# Rattus norvegicus Protein LLP homolog (Llph) [B0BN98]

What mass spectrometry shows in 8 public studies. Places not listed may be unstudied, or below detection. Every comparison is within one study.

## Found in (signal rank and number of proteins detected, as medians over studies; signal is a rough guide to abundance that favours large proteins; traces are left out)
- heart primordium | #2100 of 7200 (1 study)
- primitive heart tube | #2700 of 7100 (1 study)
- INS-1E cells | #3200 of 10000 (1 study)
- cultured neuronal cells | #2800 of 6300 (1 study)
- INS-1 cells | #2900 of 5000 (1 study)
- bone marrow mesenchymal stromal cells | #5000 of 7300 (1 study)

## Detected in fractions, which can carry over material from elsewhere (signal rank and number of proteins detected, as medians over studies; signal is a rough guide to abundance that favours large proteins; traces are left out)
- INS-1E cells, nucleus | #1200 of 9300 (1 study)
- liver, microsomes | #1300 of 5400 (1 study)

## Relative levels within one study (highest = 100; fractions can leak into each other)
- fractions of INS-1E cells: nucleus 100, whole 19, membranes 11, cytoplasm 8

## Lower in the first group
- 3 days of differentiation vs undifferentiated myoblasts [membrane-enriched fraction of rat L6 myoblast cell line differentiated into myotubes]: 1.8x (n=3)
- 7-day myotubes vs undifferentiated myoblasts [membrane-enriched fraction of rat L6 myoblast cell line differentiated into myotubes]: 1.8x (n=3)
- Torin1 vs untreated, wild type [rat RCS chondrosarcoma cells]: 1.6x (n=4)
- Torin1 vs untreated, Fam134a/b/c triple knockout [rat RCS chondrosarcoma cells]: 2.4x (n=4)

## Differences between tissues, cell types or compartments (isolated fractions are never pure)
- cytoplasm vs total lysate [Rattus norvegicus INS-1E cells]: 3.3x lower (n=3)
- membrane fraction vs total lysate [Rattus norvegicus INS-1E cells]: 2.2x lower (n=3)
- nucleus vs total lysate [Rattus norvegicus INS-1E cells]: 4.8x higher (n=3)